== Small molecules identified in an ethanol extract of raw green tomatoes (Solanum lycopersicum) ==

Raw, unripe green tomatoes were extracted with ethanol and analysed by reverse-phase liquid chromatography with positive-mode tandem mass spectrometry. Compounds were named by matching fragment spectra against reference libraries, which recovers only a small fraction of what the fruit contains. Unripe tomatoes are rich in the glycoalkaloid tomatine, which declines during ripening.

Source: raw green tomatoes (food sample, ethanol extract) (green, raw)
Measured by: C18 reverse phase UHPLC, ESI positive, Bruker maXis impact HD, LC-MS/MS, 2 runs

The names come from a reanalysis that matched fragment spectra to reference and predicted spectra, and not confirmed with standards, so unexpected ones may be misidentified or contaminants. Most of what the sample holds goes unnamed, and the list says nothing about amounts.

Name	Runs identified in
Citric acid	2/2
Feruloylputrescine	2/2
Tryptophan	2/2
Tyrosine	2/2
Dicaffeoylspermidine	1/2
Feruloylagmatine	1/2
Feruloyltyramine	1/2
Phenylalanine	1/2
Sinapic acid	1/2
Tomatidine	1/2

Several named compounds are hydroxycinnamic acid amides of amines and polyamines (feruloylputrescine, feruloyltyramine, feruloylagmatine, dicaffeoylspermidine), a class typical of Solanaceae tissues. Tomatidine, the aglycone of tomatine, fits unripe fruit. Citric acid is the main organic acid of tomato.